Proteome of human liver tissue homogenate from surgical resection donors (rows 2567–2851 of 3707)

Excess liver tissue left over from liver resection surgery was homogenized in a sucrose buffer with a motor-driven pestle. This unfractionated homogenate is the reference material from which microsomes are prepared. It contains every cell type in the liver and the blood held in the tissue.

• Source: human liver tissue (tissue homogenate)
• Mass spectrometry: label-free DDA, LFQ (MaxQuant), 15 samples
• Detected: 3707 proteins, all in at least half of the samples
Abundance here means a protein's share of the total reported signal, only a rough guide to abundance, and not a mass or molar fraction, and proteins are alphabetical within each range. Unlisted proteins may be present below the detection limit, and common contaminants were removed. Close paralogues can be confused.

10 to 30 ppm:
gene,protein name
ABCB4,Phosphatidylcholine translocator ABCB4
ACIN1,Apoptotic chromatin condensation inducer in the nucleus
ACTR1B,Beta-centractin
AGPAT5,1-acyl-sn-glycerol-3-phosphate acyltransferase epsilon
AIP,AH receptor-interacting protein
ANO1,Anoctamin-1
ANXA13,Annexin A13
APOO,MICOS complex subunit MIC26
AQP9,Aquaporin-9
ARHGAP35,Rho GTPase-activating protein 35
ARHGEF40,Rho guanine nucleotide exchange factor 40
ARL3,ADP-ribosylation factor-like protein 3
ASPSCR1,Tether containing UBX domain for GLUT4
ATP6V0D1,V-type proton ATPase subunit d 1
ATPAF1,ATP synthase mitochondrial F1 complex assembly factor 1
BANF1,Barrier-to-autointegration factor
BCAP29,B-cell receptor-associated protein 29
BOK,Bcl-2-related ovarian killer protein
BPI,Bactericidal permeability-increasing protein
BTD,Biotinidase
BZW2,eIF5-mimic protein 1
C2,Complement C2
CASP1,Caspase-1
CAVIN3,Caveolae-associated protein 3
CCDC51,Mitochondrial potassium channel
CD2AP,CD2-associated protein
CD44,CD44 antigen
CDA,Cytidine deaminase
CENPV,Centromere protein V
CERS4,Ceramide synthase 4
CHD4,Chromodomain-helicase-DNA-binding protein 4
CIDEB,Lipid transferase CIDEB
CLC,Galectin-10
CLEC3B,Tetranectin
CLRN3,Clarin-3
CNOT1,CCR4-NOT transcription complex subunit 1
COL5A1,Collagen alpha-1(V) chain
COL6A6,Collagen alpha-6(VI) chain
COPS5,COP9 signalosome complex subunit 5
COPS8,COP9 signalosome complex subunit 8
COQ7,"NADPH-dependent 3-demethoxyubiquinone 3-hydroxylase, mitochondrial"
COX17,Cytochrome c oxidase copper chaperone
COX20,"Cytochrome c oxidase assembly protein COX20, mitochondrial"
CPN2,Carboxypeptidase N subunit 2
CPSF1,Cleavage and polyadenylation specificity factor subunit 1
CSK,Tyrosine-protein kinase CSK
CSNK2A2,Casein kinase II subunit alpha'
CUL4B,Cullin-4B
DDX42,ATP-dependent RNA helicase DDX42
DENR,Density-regulated protein
DGLUCY,"D-glutamate cyclase, mitochondrial"
DHX30,ATP-dependent RNA helicase DHX30
DOLPP1,Dolichyldiphosphatase 1
DPT,Dermatopontin
EHBP1,EH domain-binding protein 1
EIF2B5,Translation initiation factor eIF2B subunit epsilon
ELOVL5,Very long chain fatty acid elongase 5
ERAP2,Endoplasmic reticulum aminopeptidase 2
ERC1,ELKS/Rab6-interacting/CAST family member 1
ETFRF1,Electron transfer flavoprotein regulatory factor 1
EXOC4,Exocyst complex component 4
FAM107B,Protein FAM107B
FCER1G,High affinity immunoglobulin epsilon receptor subunit gamma
FGL1,Fibrinogen-like protein 1
FHIT,Bis(5'-adenosyl)-triphosphatase
FXR1,RNA-binding protein FXR1
GAS2,Growth arrest-specific protein 2
GLUD2,"Glutamate dehydrogenase 2, mitochondrial"
GMFG,Glia maturation factor gamma
GNG10,Guanine nucleotide-binding protein G(I)/G(S)/G(O) subunit gamma-10
GNL1,Guanine nucleotide-binding protein-like 1
GNPAT,Dihydroxyacetone phosphate acyltransferase
GNPDA1,Glucosamine-6-phosphate deaminase 1
GPX2,Glutathione peroxidase 2
GPX3,Glutathione peroxidase 3
HMBS,Porphobilinogen deaminase
HMGN1,Non-histone chromosomal protein HMG-14
HPN,Serine protease hepsin
HPR,Haptoglobin-related protein
HSBP1,Heat shock factor-binding protein 1
HTT,Huntingtin
IDH3G,"Isocitrate dehydrogenase [NAD] subunit gamma, mitochondrial"
IFI30,Gamma-interferon-inducible lysosomal thiol reductase
IGF2R,Cation-independent mannose-6-phosphate receptor
IGHV3-15,Immunoglobulin heavy variable 3-15
IPO4,Importin-4
ITGAM,Integrin alpha-M
ITSN1,Intersectin-1
LAD1,Ladinin-1
LAMTOR1,Ragulator complex protein LAMTOR1
LMF1,Lipase maturation factor 1
LZTFL1,Leucine zipper transcription factor-like protein 1
MARCHF5,E3 ubiquitin-protein ligase MARCHF5
MARCKSL1,MARCKS-related protein
MCAT,"Malonyl-CoA-acyl carrier protein transacylase, mitochondrial"
MECR,"Enoyl-[acyl-carrier-protein] reductase, mitochondrial"
MLXIPL,Carbohydrate-responsive element-binding protein
MOCS3,Adenylyltransferase and sulfurtransferase MOCS3
MRPL1,Large ribosomal subunit protein uL1m
MRPL44,Large ribosomal subunit protein mL44
MSRB2,"Methionine-R-sulfoxide reductase B2, mitochondrial"
MT2A/MT1X/MT1G,Metallothionein-2
MTM1,Myotubularin
MYADM,Myeloid-associated differentiation marker
NAA15,"N-alpha-acetyltransferase 15, NatA auxiliary subunit"
NAP1L1,Nucleosome assembly protein 1-like 1
NCSTN,Nicastrin
NDUFA11,NADH dehydrogenase [ubiquinone] 1 alpha subcomplex subunit 11
NDUFAF3,NADH dehydrogenase [ubiquinone] 1 alpha subcomplex assembly factor 3
NDUFB6,NADH dehydrogenase [ubiquinone] 1 beta subcomplex subunit 6
NECTIN2,Nectin-2
NENF,Neudesin
NFKB1,Nuclear factor NF-kappa-B p105 subunit
NIBAN2,Protein Niban 2
NMNAT1,Nicotinamide/nicotinic acid mononucleotide adenylyltransferase 1
NOL3,Nucleolar protein 3
NUP160,Nuclear pore complex protein Nup160
P4HA1,Prolyl 4-hydroxylase subunit alpha-1
PBDC1,Protein PBDC1
PBXIP1,Pre-B-cell leukemia transcription factor-interacting protein 1
PCNA,Proliferating cell nuclear antigen
PDHX,"Pyruvate dehydrogenase protein X component, mitochondrial"
PEX16,Peroxisomal membrane protein PEX16
PEX19/DCAF8,Peroxisomal biogenesis factor 19
PEX5,Peroxisomal targeting signal 1 receptor
PFDN2,Prefoldin subunit 2
PFDN6,Prefoldin subunit 6
PI4KA,Phosphatidylinositol 4-kinase alpha
PIR,Pirin
PLEKHA6,Pleckstrin homology domain-containing family A member 6
PLGRKT,Plasminogen receptor (KT)
PLOD3,Multifunctional procollagen lysine hydroxylase and glycosyltransferase LH3
PPFIBP1,Liprin-beta-1
PPIL3,Peptidyl-prolyl cis-trans isomerase-like 3
PPP2R5A,Serine/threonine-protein phosphatase 2A 56 kDa regulatory subunit alpha isoform
PPP3CA,Protein phosphatase 3 catalytic subunit alpha
PRG4,Proteoglycan 4
PTPN23,Tyrosine-protein phosphatase non-receptor type 23
PTPRF,Receptor-type tyrosine-protein phosphatase F
PZP,Pregnancy zone protein
RAB4A,Ras-related protein Rab-4A
RABL3,Rab-like protein 3
RAI14,Ankycorbin
RAPH1,Ras-associated and pleckstrin homology domains-containing protein 1
RECQL,ATP-dependent DNA helicase Q1
S100A16,Protein S100-A16
SAE1,SUMO-activating enzyme subunit 1
SCD,Stearoyl-CoA desaturase
SDF4,45 kDa calcium-binding protein
SELENOI,Ethanolaminephosphotransferase 1
SERPINA5,Plasma serine protease inhibitor
SERPINA6,Corticosteroid-binding globulin
SF3A3,Splicing factor 3A subunit 3
SKIC2,Superkiller complex protein 2
SKIC3,Superkiller complex protein 3
SLC43A1,Large neutral amino acids transporter small subunit 3
SLTM,SAFB-like transcription modulator
SNAP29,Synaptosomal-associated protein 29
SNX12,Sorting nexin-12
SPATA20,Spermatogenesis-associated protein 20
SRRM2,Serine/arginine repetitive matrix protein 2
STAT6,Signal transducer and activator of transcription 6
STAU1,Double-stranded RNA-binding protein Staufen homolog 1
STRN3,Striatin-3
STUB1,E3 ubiquitin-protein ligase CHIP
STX4,Syntaxin-4
STX5,Syntaxin-5
SULT1A4/SULT1A3,Sulfotransferase 1A4
TAPT1,Transmembrane anterior posterior transformation protein 1 homolog
TCEA1,Transcription elongation factor A protein 1
TCERG1,Transcription elongation regulator 1
THYN1,Thymocyte nuclear protein 1
TIAL1/TIA1,Nucleolysin TIAR
TIMMDC1,"Complex I assembly factor TIMMDC1, mitochondrial"
TMEM11,"Transmembrane protein 11, mitochondrial"
TMEM135,Transmembrane protein 135
TMEM167A,Protein kish-A
TMEM214,Transmembrane protein 214
TMOD1,Tropomodulin-1
TMUB1,Transmembrane and ubiquitin-like domain-containing protein 1
TOMM6,Mitochondrial import receptor subunit TOM6 homolog
TRADD,Tumor necrosis factor receptor type 1-associated DEATH domain protein
TRAPPC3,Trafficking protein particle complex subunit 3
TTPAL,Alpha-tocopherol transfer protein-like
TXLNA,Alpha-taxilin
U2SURP,U2 snRNP-associated SURP motif-containing protein
UFD1,Ubiquitin recognition factor in ER-associated degradation protein 1
USP24,Ubiquitin carboxyl-terminal hydrolase 24
VMP1,Vacuole membrane protein 1
VNN1,Pantetheinase
VPS35L,VPS35 endosomal protein-sorting factor-like
WASHC4,WASH complex subunit 4
WDR77,Methylosome protein WDR77
XPOT,Exportin-T
ZFYVE19,Abscission/NoCut checkpoint regulator

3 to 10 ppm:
symbol,description
ABCB6,ATP-binding cassette sub-family B member 6
ABLIM3,Actin-binding LIM protein 3
ANGPTL6,Angiopoietin-related protein 6
ANXA9,Annexin A9
ATG7,Ubiquitin-like modifier-activating enzyme ATG7
ATL2,Atlastin-2
ATP11C,Phospholipid-transporting ATPase IG
CIAPIN1,Anamorsin
CLDN1,Claudin-1
COQ3,"Ubiquinone biosynthesis O-methyltransferase, mitochondrial"
CPB2,Carboxypeptidase B2
CSNK2B,Casein kinase II subunit beta
CTNNA2,Catenin alpha-2
CTNNBL1,Beta-catenin-like protein 1
CTSF,Cathepsin F
CYBA,Cytochrome b-245 light chain
DENND10/DENND10P1,DENN domain-containing protein 10
DHRSX,Polyprenol dehydrogenase
DYNC1LI1,Cytoplasmic dynein 1 light intermediate chain 1
ENSA,Alpha-endosulfine
F11,Coagulation factor XI
FBXO7,F-box only protein 7
FUNDC2,FUN14 domain-containing protein 2
GFER,FAD-linked sulfhydryl oxidase ALR
GIMAP5,GTPase IMAP family member 5
GIPC2,PDZ domain-containing protein GIPC2
GNAO1,Guanine nucleotide-binding protein G(o) subunit alpha
HAX1,HCLS1-associated protein X-1
HDGFL2,Hepatoma-derived growth factor-related protein 2
HERC4,Probable E3 ubiquitin-protein ligase HERC4
HIP1R,Huntingtin-interacting protein 1-related protein
HK1,Hexokinase-1
HLA-DPB1,"HLA class II histocompatibility antigen, DP beta 1 chain"
IGHV4-59/IGHV4-61/IGHV4-34/…,Immunoglobulin heavy variable 4-59
IRF3,Interferon regulatory factor 3
ITGA2B,Integrin alpha-IIb
KGD4,Alpha-ketoglutarate dehydrogenase component 4
KYAT1,Kynurenine--oxoglutarate transaminase 1
KYAT3,Kynurenine--oxoglutarate transaminase 3
L3HYPDH,Trans-3-hydroxy-L-proline dehydratase
LEMD2,LEM domain-containing protein 2
LIMA1,LIM domain and actin-binding protein 1
LRRFIP2,Leucine-rich repeat flightless-interacting protein 2
MICOS13,MICOS complex subunit MIC13
MRPL19,Large ribosomal subunit protein bL19m
MRPL38,Large ribosomal subunit protein mL38
MRPS27,Small ribosomal subunit protein mS27
MYL9,Myosin regulatory light polypeptide 9
NDUFV3,"NADH dehydrogenase [ubiquinone] flavoprotein 3, mitochondrial"
NUP98,Nuclear pore complex protein Nup98-Nup96
PAXX,Protein PAXX
PCYT1A,Choline-phosphate cytidylyltransferase A
PGP,Glycerol-3-phosphate phosphatase
PITHD1,PITH domain-containing protein 1
PPAT,Amidophosphoribosyltransferase
PPIL1,Peptidyl-prolyl cis-trans isomerase-like 1
PSIP1,PC4 and SFRS1-interacting protein
PTCD3,Small ribosomal subunit protein mS39
RABEP1,Rab GTPase-binding effector protein 1
RAC2,Ras-related C3 botulinum toxin substrate 2
RAP1A,Ras-related protein Rap-1A
RENBP,N-acylglucosamine 2-epimerase
RFTN1,Raftlin
RPS6KA3,Ribosomal protein S6 kinase alpha-3
SEH1L,Nucleoporin SEH1
SEPTIN6,Septin-6
SIGLEC1,Sialoadhesin
SLC3A2,Amino acid transporter heavy chain SLC3A2
SON,Protein SON
SORL1,Sortilin-related receptor
SRSF5,Serine/arginine-rich splicing factor 5
TBC1D15,TBC1 domain family member 15
TCAF1,TRPM8 channel-associated factor 1
TIPRL,TIP41-like protein
TK2,"Thymidine kinase 2, mitochondrial"
TMEM176B,Transmembrane protein 176B
TMEM208,Transmembrane protein 208
TMEM30A,Cell cycle control protein 50A
TMEM70,"Transmembrane protein 70, mitochondrial"
TMEM82,Transmembrane protein 82
TMX4,Thioredoxin-related transmembrane protein 4
TOR1A,Torsin-1A
TPD52L1,Tumor protein D53
TPSAB1/TPSB2,Tryptase alpha/beta-1
TSPAN8,Tetraspanin-8
TUBB8/TUBB8B,Tubulin beta-8 chain
UBQLN2,Ubiquilin-2
UBTF,Nucleolar transcription factor 1
XRN2,5'-3' exoribonuclease 2
ZZEF1,Zinc finger ZZ-type and EF-hand domain-containing protein 1